TCDM_07596 glycine--tRNA ligase, Trypanosoma cruzi

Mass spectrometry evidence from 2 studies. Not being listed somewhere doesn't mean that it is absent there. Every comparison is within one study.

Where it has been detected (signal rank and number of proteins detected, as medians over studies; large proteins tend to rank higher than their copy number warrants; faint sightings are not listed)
* cultured cells | no. 720 of 3400 (2 studies, 640 to 800)
* cultured cells (Trypanosoma cruzi with Rattus norvegicus) | no. 740 of 3100 (1 study)

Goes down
* Trypanosoma cruzi Sylvio X10 metacyclic trypomastigotes purified from culture vs Trypanosoma cruzi Sylvio X10 epimastigotes from axenic culture | metacyclic trypomastigotes vs epimastigotes | 1.3× (n=4)